Proteins in the cytosolic fraction of E14 mouse embryonic stem cells (1 to 236 of 3305)

E14 mouse embryonic stem cells were resuspended in a sucrose buffer and lysed with a low concentration of the detergent NP-40. Nuclei were then pelleted by gentle centrifugation. The supernatant left behind is the cytosolic fraction profiled here, and it served as the reference for a matching nuclear extract.

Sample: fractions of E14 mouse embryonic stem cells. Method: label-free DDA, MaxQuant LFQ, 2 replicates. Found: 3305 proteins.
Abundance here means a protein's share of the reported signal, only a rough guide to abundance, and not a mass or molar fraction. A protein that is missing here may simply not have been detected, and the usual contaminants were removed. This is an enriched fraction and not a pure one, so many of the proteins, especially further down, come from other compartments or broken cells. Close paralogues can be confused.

| gene name | accession | protein | abundance (%) |
| --- | --- | --- | --- |
| Actg1 | P63260 | Actin, cytoplasmic 2 | 3.1 |
| Hsp90aa1 | P07901 | Heat shock protein HSP 90-alpha | 3 |
| Eef1a1 | P10126 | Elongation factor 1-alpha 1 | 2.3 |
| Hspa8 | P63017 | Heat shock cognate 71 kDa protein | 2.3 |
| Gapdh | P16858 | Glyceraldehyde-3-phosphate dehydrogenase | 1.8 |
| Eno1 | P17182 | Alpha-enolase | 1.7 |
| Hsp90ab1 | P11499 | Heat shock protein HSP 90-beta | 1.7 |
| Pkm | P52480 | Pyruvate kinase PKM | 1.6 |
| Tuba1b | P05213 | Tubulin alpha-1B chain | 1.4 |
| Ppia | P17742 | Peptidyl-prolyl cis-trans isomerase A | 1.2 |
| Tubb4b | P68372 | Tubulin beta-4B chain | 0.91 |
| Npm1 | Q61937 | Nucleophosmin | 0.84 |
| Eef2 | P58252 | Elongation factor 2 | 0.83 |
| Ncl | P09405 | Nucleolin | 0.79 |
| Hspa4 | Q61316 | Heat shock 70 kDa protein 4 | 0.66 |
| Ywhae | P62259 | 14-3-3 protein epsilon | 0.64 |
| Prdx1 | P35700 | Peroxiredoxin-1 | 0.63 |
| Eif4a1 | P60843 | Eukaryotic initiation factor 4A-I | 0.62 |
| Trim28 | Q62318 | Transcription intermediary factor 1-beta | 0.57 |
| Hspd1 | P63038 | 60 kDa heat shock protein, mitochondrial | 0.54 |
| Aldoa | P05064 | Fructose-bisphosphate aldolase A | 0.53 |
| Ldha | P06151 | L-lactate dehydrogenase A chain | 0.52 |
| Cfl1 | P18760 | Cofilin-1 | 0.45 |
| Eef1g | Q9D8N0 | Elongation factor 1-gamma | 0.45 |
| Eif5a | P63242 | Eukaryotic translation initiation factor 5A-1 | 0.42 |
| Hnrnpu | Q8VEK3 | Heterogeneous nuclear ribonucleoprotein U | 0.41 |
| Cct8 | P42932 | T-complex protein 1 subunit theta | 0.4 |
| Rack1 | P68040 | Small ribosomal subunit protein RACK1 | 0.4 |
| Cltc | Q68FD5 | Clathrin heavy chain 1 | 0.39 |
| Rpsa | P14206 | Small ribosomal subunit protein uS2 | 0.38 |
| Rps27a | P62983 | Ubiquitin-ribosomal protein eS31 fusion protein | 0.38 |
| Set | Q9EQU5 | Protein SET | 0.37 |
| Nme1 | P15532 | Nucleoside diphosphate kinase A | 0.36 |
| Nasp | Q99MD9 | Nuclear autoantigenic sperm protein | 0.36 |
| Pgk1 | P09411 | Phosphoglycerate kinase 1 | 0.36 |
| Rplp2 | P99027 | Large ribosomal subunit protein P2 | 0.36 |
| Rps3 | P62908 | Small ribosomal subunit protein uS3 | 0.35 |
| Cct3 | P80318 | T-complex protein 1 subunit gamma | 0.35 |
| Pgam1 | Q9DBJ1 | Phosphoglycerate mutase 1 | 0.35 |
| Kpnb1 | P70168 | Importin subunit beta-1 | 0.35 |
| Cct4 | P80315 | T-complex protein 1 subunit delta | 0.34 |
| Tcp1 | P11983 | T-complex protein 1 subunit alpha | 0.33 |
| Cct6a | P80317 | T-complex protein 1 subunit zeta | 0.33 |
| Vcp | Q01853 | Transitional endoplasmic reticulum ATPase | 0.33 |
| Fasn | P19096 | Fatty acid synthase | 0.33 |
| Rplp0 | P14869 | Large ribosomal subunit protein uL10 | 0.32 |
| Ran | P62827 | GTP-binding nuclear protein Ran | 0.32 |
| Actn4 | P57780 | Alpha-actinin-4 | 0.31 |
| Cct2 | P80314 | T-complex protein 1 subunit beta | 0.31 |
| Rps3a | P97351 | Small ribosomal subunit protein eS1 | 0.3 |
| Hsp90b1 | P08113 | Endoplasmin | 0.29 |
| Cct5 | P80316 | T-complex protein 1 subunit epsilon | 0.29 |
| Hnrnpk | P61979 | Heterogeneous nuclear ribonucleoprotein K | 0.29 |
| Rpl4 | Q9D8E6 | Large ribosomal subunit protein uL4 | 0.29 |
| Stip1 | Q60864 | Stress-induced-phosphoprotein 1 | 0.28 |
| Flnb | Q80X90 | Filamin-B | 0.28 |
| Hspa5 | P20029 | Endoplasmic reticulum chaperone BiP | 0.28 |
| Tkt | P40142 | Transketolase | 0.28 |
| Tubb5 | P99024 | Tubulin beta-5 chain | 0.28 |
| Pfn1 | P62962 | Profilin-1 | 0.27 |
| Hspa9 | P38647 | Stress-70 protein, mitochondrial | 0.26 |
| Mybbp1a | Q7TPV4 | Myb-binding protein 1A | 0.26 |
| P4hb | P09103 | Protein disulfide-isomerase | 0.26 |
| Rps8 | P62242 | Small ribosomal subunit protein eS8 | 0.25 |
| Rps4x | P62702 | Small ribosomal subunit protein eS4 | 0.25 |
| Fkbp4 | P30416 | Peptidyl-prolyl cis-trans isomerase FKBP4 | 0.25 |
| Gart | Q64737 | Trifunctional purine biosynthetic protein adenosine-3 | 0.25 |
| Pdia3 | P27773 | Protein disulfide-isomerase A3 | 0.25 |
| Rps2 | P25444 | Small ribosomal subunit protein uS5 | 0.25 |
| Sod1 | P08228 | Superoxide dismutase [Cu-Zn] | 0.24 |
| Pabpc1 | P29341 | Polyadenylate-binding protein 1 | 0.24 |
| Rpl7a | P12970 | Large ribosomal subunit protein eL8 | 0.24 |
| Ptma | P26350 | Prothymosin alpha | 0.23 |
| Uba1 | Q02053 | Ubiquitin-like modifier-activating enzyme 1 | 0.23 |
| Cct7 | P80313 | T-complex protein 1 subunit eta | 0.23 |
| Rplp1 | P47955 | Large ribosomal subunit protein P1 | 0.23 |
| Ipo5 | Q8BKC5 | Importin-5 | 0.23 |
| Mdh2 | P08249 | Malate dehydrogenase, mitochondrial | 0.23 |
| Rpl3 | P27659 | Large ribosomal subunit protein uL3 | 0.22 |
| Gdi2 | Q61598 | Rab GDP dissociation inhibitor beta | 0.22 |
| Ddx5 | Q61656 | Probable ATP-dependent RNA helicase DDX5 | 0.22 |
| Pa2g4 | P50580 | Proliferation-associated protein 2G4 | 0.21 |
| Rpl6 | P47911 | Large ribosomal subunit protein eL6 | 0.21 |
| Rpl12 | P35979 | Large ribosomal subunit protein uL11 | 0.21 |
| Ckb | Q04447 | Creatine kinase B-type | 0.21 |
| Cse1l | Q9ERK4 | Exportin-2 | 0.21 |
| Flna | Q8BTM8 | Filamin-A | 0.2 |
| Igf2bp1 | O88477 | Insulin-like growth factor 2 mRNA-binding protein 1 | 0.2 |
| Eef1b | O70251 | Elongation factor 1-beta | 0.2 |
| Serbp1 | Q9CY58 | SERPINE1 mRNA-binding protein 1 | 0.19 |
| Nme2 | Q01768 | Nucleoside diphosphate kinase B | 0.19 |
| Rpl7 | P14148 | Large ribosomal subunit protein uL30 | 0.19 |
| Impdh2 | P24547 | Inosine-5'-monophosphate dehydrogenase 2 | 0.19 |
| Ahcy | P50247 | Adenosylhomocysteinase | 0.19 |
| Eef1d | P57776 | Elongation factor 1-delta | 0.19 |
| Ywhaz | P63101 | 14-3-3 protein zeta/delta | 0.19 |
| Rps9 | Q6ZWN5 | Small ribosomal subunit protein uS4 | 0.19 |
| Akap12 | Q9WTQ5 | A-kinase anchor protein 12 | 0.19 |
| Arhgdia | Q99PT1 | Rho GDP-dissociation inhibitor 1 | 0.19 |
| Atp5f1b | P56480 | ATP synthase F(1) complex catalytic subunit beta, mitochondrial | 0.19 |
| Aars1 | Q8BGQ7 | Alanine--tRNA ligase, cytoplasmic | 0.19 |
| Rpl13 | P47963 | Large ribosomal subunit protein eL13 | 0.19 |
| Hnrnpa3 | Q8BG05 | Heterogeneous nuclear ribonucleoprotein A3 | 0.19 |
| Hnrnpa1 | P49312 | Heterogeneous nuclear ribonucleoprotein A1 | 0.18 |
| Eif3a | P23116 | Eukaryotic translation initiation factor 3 subunit A | 0.18 |
| Hspe1 | Q64433 | 10 kDa heat shock protein, mitochondrial | 0.18 |
| Eprs1 | Q8CGC7 | Bifunctional glutamate/proline--tRNA ligase | 0.17 |
| Rps16 | P14131 | Small ribosomal subunit protein uS9 | 0.17 |
| Atp5f1a | Q03265 | ATP synthase F(1) complex subunit alpha, mitochondrial | 0.17 |
| Rps11 | P62281 | Small ribosomal subunit protein uS17 | 0.17 |
| Pebp1 | P70296 | Phosphatidylethanolamine-binding protein 1 | 0.17 |
| Calr | P14211 | Calreticulin | 0.17 |
| Rpl30 | P62889 | Large ribosomal subunit protein eL30 | 0.17 |
| Nap1l1 | P28656 | Nucleosome assembly protein 1-like 1 | 0.17 |
| Rps7 | P62082 | Small ribosomal subunit protein eS7 | 0.17 |
| Ywhaq | P68254 | 14-3-3 protein theta | 0.17 |
| Hnrnpa2b1 | O88569 | Heterogeneous nuclear ribonucleoproteins A2/B1 | 0.17 |
| Rpl10a | P53026 | Large ribosomal subunit protein uL1 | 0.16 |
| Paics | Q9DCL9 | Bifunctional phosphoribosylaminoimidazole carboxylase/phosphoribosylaminoimidazole succinocarboxamide synthetase | 0.16 |
| Pcna | P17918 | Proliferating cell nuclear antigen | 0.16 |
| Ddx3x/D1Pas1 | Q62167 | ATP-dependent RNA helicase DDX3X | 0.16 |
| Rps18 | P62270 | Small ribosomal subunit protein uS13 | 0.16 |
| Mif | P34884 | Macrophage migration inhibitory factor | 0.16 |
| Rps19 | Q9CZX8 | Small ribosomal subunit protein eS19 | 0.16 |
| Rpl27 | P61358 | Large ribosomal subunit protein eL27 | 0.16 |
| Rps12 | P63323 | Small ribosomal subunit protein eS12 | 0.16 |
| Atic | Q9CWJ9 | Bifunctional purine biosynthesis protein ATIC | 0.15 |
| Rpl5 | P47962 | Large ribosomal subunit protein uL18 | 0.15 |
| Nars1 | Q8BP47 | Asparagine--tRNA ligase, cytoplasmic | 0.15 |
| Rpl18 | P35980 | Large ribosomal subunit protein eL18 | 0.15 |
| Xpo1 | Q6P5F9 | Exportin-1 | 0.15 |
| Tpi1 | P17751 | Triosephosphate isomerase | 0.15 |
| Dync1h1 | Q9JHU4 | Cytoplasmic dynein 1 heavy chain 1 | 0.15 |
| Canx | P35564 | Calnexin | 0.15 |
| Upp1 | P52624 | Uridine phosphorylase 1 | 0.15 |
| Hnrnpab | Q99020 | Heterogeneous nuclear ribonucleoprotein A/B | 0.14 |
| Hspb1 | P14602 | Heat shock protein beta-1 | 0.14 |
| Akr1b1 | P45376 | Aldo-keto reductase family 1 member B1 | 0.14 |
| Prdx6 | O08709 | Peroxiredoxin-6 | 0.14 |
| Rps14 | P62264 | Small ribosomal subunit protein uS11 | 0.14 |
| Cad | B2RQC6 | Multifunctional protein CAD | 0.14 |
| Rpl8 | P62918 | Large ribosomal subunit protein uL2 | 0.14 |
| Rps6 | P62754 | Small ribosomal subunit protein eS6 | 0.14 |
| Cacybp | Q9CXW3 | Calcyclin-binding protein | 0.14 |
| Ppa1 | Q9D819 | Inorganic pyrophosphatase | 0.14 |
| Rpl11 | Q9CXW4 | Large ribosomal subunit protein uL5 | 0.14 |
| Mthfd1 | Q922D8 | C-1-tetrahydrofolate synthase, cytoplasmic | 0.14 |
| Slc25a5 | P51881 | ADP/ATP translocase 2 | 0.14 |
| Rps25 | P62852 | Small ribosomal subunit protein eS25 | 0.14 |
| Rps13 | P62301 | Small ribosomal subunit protein uS15 | 0.14 |
| Rpl27a | P14115 | Large ribosomal subunit protein uL15 | 0.14 |
| Rars1 | Q9D0I9 | Arginine--tRNA ligase, cytoplasmic | 0.13 |
| Rpl17 | Q9CPR4 | Large ribosomal subunit protein uL22 | 0.13 |
| Pdia6 | Q922R8 | Protein disulfide-isomerase A6 | 0.13 |
| Rpl23a | P62751 | Large ribosomal subunit protein uL23 | 0.13 |
| Psmd1 | Q3TXS7 | 26S proteasome non-ATPase regulatory subunit 1 | 0.13 |
| Rpl23 | P62830 | Large ribosomal subunit protein uL14 | 0.13 |
| Eif3b | Q8JZQ9 | Eukaryotic translation initiation factor 3 subunit B | 0.13 |
| Rpl9 | P51410 | Large ribosomal subunit protein uL6 | 0.13 |
| H4c1 | P62806 | Histone H4 | 0.13 |
| Calm3/Calm2/Calm1 | P0DP28 | Calmodulin-3 | 0.13 |
| G3bp1 | P97855 | Ras GTPase-activating protein-binding protein 1 | 0.13 |
| Ddb1 | Q3U1J4 | DNA damage-binding protein 1 | 0.13 |
| Pcbp2 | Q61990 | Poly(rC)-binding protein 2 | 0.13 |
| Acly | Q91V92 | ATP-citrate synthase | 0.12 |
| Ywhag | P61982 | 14-3-3 protein gamma | 0.12 |
| Ddx39b | Q9Z1N5 | Spliceosome RNA helicase Ddx39b | 0.12 |
| Gpi | P06745 | Glucose-6-phosphate isomerase | 0.12 |
| Psmd2 | Q8VDM4 | 26S proteasome non-ATPase regulatory subunit 2 | 0.12 |
| Adh5 | P28474 | Alcohol dehydrogenase class-3 | 0.12 |
| Kpna2 | P52293 | Importin subunit alpha-1 | 0.12 |
| Tpt1 | P63028 | Translationally-controlled tumor protein | 0.12 |
| Pcbp1 | P60335 | Poly(rC)-binding protein 1 | 0.12 |
| Sptan1 | P16546 | Spectrin alpha chain, non-erythrocytic 1 | 0.12 |
| Cand1 | Q6ZQ38 | Cullin-associated NEDD8-dissociated protein 1 | 0.12 |
| Nudc | O35685 | Nuclear migration protein nudC | 0.12 |
| Ppp2r1a | Q76MZ3 | Serine/threonine-protein phosphatase 2A 65 kDa regulatory subunit A alpha isoform | 0.12 |
| Mcm3 | P25206 | DNA replication licensing factor MCM3 | 0.12 |
| Tpm1 | P58771 | Tropomyosin alpha-1 chain | 0.12 |
| Eif2s3x | Q9Z0N1 | Eukaryotic translation initiation factor 2 subunit 3, X-linked | 0.11 |
| Ppid | Q9CR16 | Peptidyl-prolyl cis-trans isomerase D | 0.11 |
| Psat1 | Q99K85 | Phosphoserine aminotransferase | 0.11 |
| Rps20 | P60867 | Small ribosomal subunit protein uS10 | 0.11 |
| Taldo1 | Q93092 | Transaldolase | 0.11 |
| Prmt1 | Q9JIF0 | Protein arginine N-methyltransferase 1 | 0.11 |
| Kars1 | Q99MN1 | Lysine--tRNA ligase | 0.11 |
| Naca | Q60817 | Nascent polypeptide-associated complex subunit alpha | 0.11 |
| Sae1 | Q9R1T2 | SUMO-activating enzyme subunit 1 | 0.11 |
| Lars1 | Q8BMJ2 | Leucine--tRNA ligase, cytoplasmic | 0.11 |
| Got2 | P05202 | Aspartate aminotransferase, mitochondrial | 0.11 |
| Rps15a | P62245 | Small ribosomal subunit protein uS8 | 0.11 |
| Ranbp1 | P34022 | Ran-specific GTPase-activating protein | 0.11 |
| Actn1 | Q7TPR4 | Alpha-actinin-1 | 0.11 |
| Ldhb | P16125 | L-lactate dehydrogenase B chain | 0.11 |
| Msh6 | P54276 | DNA mismatch repair protein Msh6 | 0.11 |
| Hmgb1 | P63158 | High mobility group protein B1 | 0.11 |
| Shmt1 | P50431 | Serine hydroxymethyltransferase, cytosolic | 0.1 |
| Psmd11 | Q8BG32 | 26S proteasome non-ATPase regulatory subunit 11 | 0.1 |
| Rps5 | P97461 | Small ribosomal subunit protein uS7 | 0.1 |
| Rpl15 | Q9CZM2 | Large ribosomal subunit protein eL15 | 0.1 |
| Prdx4 | O08807 | Peroxiredoxin-4 | 0.1 |
| Hnrnpf | Q9Z2X1 | Heterogeneous nuclear ribonucleoprotein F | 0.1 |
| Asns | Q61024 | Asparagine synthetase [glutamine-hydrolyzing] | 0.099 |
| Lap3 | Q9CPY7 | Cytosol aminopeptidase | 0.098 |
| Gars1 | Q9CZD3 | Glycine--tRNA ligase | 0.098 |
| Mcm6 | P97311 | DNA replication licensing factor MCM6 | 0.098 |
| Ptbp1 | P17225 | Polypyrimidine tract-binding protein 1 | 0.098 |
| Pfas | Q5SUR0 | Phosphoribosylformylglycinamidine synthase | 0.098 |
| Uba2 | Q9Z1F9 | SUMO-activating enzyme subunit 2 | 0.098 |
| Hsph1 | Q61699 | Heat shock protein 105 kDa | 0.097 |
| Rbbp4 | Q60972 | Histone-binding protein RBBP4 | 0.097 |
| Rpl31 | P62900 | Large ribosomal subunit protein eL31 | 0.096 |
| Mdh1 | P14152 | Malate dehydrogenase, cytoplasmic | 0.096 |
| Rpl18a | P62717 | Large ribosomal subunit protein eL20 | 0.096 |
| Rps10 | P63325 | Small ribosomal subunit protein eS10 | 0.095 |
| Rpl10 | Q6ZWV3 | Large ribosomal subunit protein uL16 | 0.095 |
| Sfpq | Q8VIJ6 | Splicing factor, proline- and glutamine-rich | 0.095 |
| Ddx21 | Q9JIK5 | Nucleolar RNA helicase 2 | 0.095 |
| Abce1 | P61222 | ATP-binding cassette sub-family E member 1 | 0.094 |
| Eif3c | Q8R1B4 | Eukaryotic translation initiation factor 3 subunit C | 0.094 |
| Eif2s1 | Q6ZWX6 | Eukaryotic translation initiation factor 2 subunit 1 | 0.093 |
| Rpl34 | Q9D1R9 | Large ribosomal subunit protein eL34 | 0.093 |
| Tln1 | P26039 | Talin-1 | 0.092 |
| Rps17 | P63276 | Small ribosomal subunit protein eS17 | 0.092 |
| Rpl14 | Q9CR57 | Large ribosomal subunit protein eL14 | 0.092 |
| Mat2a | Q3THS6 | S-adenosylmethionine synthase isoform type-2 | 0.092 |
| Sars1 | P26638 | Serine--tRNA ligase, cytoplasmic | 0.091 |
| Mcm5 | P49718 | DNA replication licensing factor MCM5 | 0.091 |
| Glud1 | P26443 | Glutamate dehydrogenase 1, mitochondrial | 0.091 |
| Got1 | P05201 | Aspartate aminotransferase, cytoplasmic | 0.091 |
| Msh2 | P43247 | DNA mismatch repair protein Msh2 | 0.09 |
| Prpf8 | Q99PV0 | Pre-mRNA-processing-splicing factor 8 | 0.089 |
| Mcm7 | Q61881 | DNA replication licensing factor MCM7 | 0.089 |
| H2bc4/H2bc18/H2bc9/… | Q6ZWY9 | Histone H2B type 1-C/E/G | 0.089 |
| Rpl28 | P41105 | Large ribosomal subunit protein eL28 | 0.089 |
| Hnrnph1 | O35737 | Heterogeneous nuclear ribonucleoprotein H | 0.088 |

The top of the list is classic soluble cytoplasm: actin and tubulin, HSP90 and HSC70, translation elongation factors, glycolytic enzymes such as GAPDH, enolase and pyruvate kinase, and the chaperonin CCT subunits. Abundant nuclear proteins such as nucleophosmin, nucleolin and TRIM28 also appear. This is expected for a detergent-lysis fraction, since some nuclear material leaks out during lysis and nucleophosmin shuttles between the nucleus and cytoplasm.